== aceE – Pyruvate dehydrogenase E1 component in Pseudomonas aeruginosa ==

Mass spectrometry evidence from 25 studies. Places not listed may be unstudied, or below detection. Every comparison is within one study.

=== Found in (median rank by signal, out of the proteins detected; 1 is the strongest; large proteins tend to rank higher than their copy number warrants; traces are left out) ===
- cultured cells (Pseudomonas aeruginosa with Pseudomonas phage WCHPA-P1): #18 of 3400 (1 study)
- cultured cells (Pseudomonas aeruginosa with Pseudomonas phage phiKZ): #37 of 3000 (2 studies, 20 to 54)
- cultured cells: #43 of 2200 (17 studies, middle half 20 to 140)
- cultured cells (Pseudomonas aeruginosa with Achromobacter xylosoxidans): #33 of 840 (1 study)
- intracellular in epithelial cells (Pseudomonas aeruginosa with Homo sapiens): #170 of 4200 (1 study)

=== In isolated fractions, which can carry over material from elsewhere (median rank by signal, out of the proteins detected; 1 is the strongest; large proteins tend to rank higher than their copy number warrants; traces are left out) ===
- cultured cells, extracellular vesicles: #14 of 1500 (2 studies, 9 to 18)
- cultured cells, cell surface: #16 of 930 (1 study)
- cultured cells, culture medium: #28 of 400 (2 studies, 26 to 30)
- cultured cells, membranes: #120 of 3600 (1 study)
- cultured cells, culture medium (Pseudomonas aeruginosa with Achromobacter xylosoxidans): #38 of 300 (1 study)
- cultured cells, soluble fraction: #110 of 2200 (1 study)
- cultured cells, outer membrane: #130 of 490 (1 study)

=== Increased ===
- Pseudomonas aeruginosa clinical isolate LESB58 grown in cation-adjusted Mueller-Hinton broth | hydrogen peroxide (2 h) vs untreated 2 h control | 1.6x (n=4)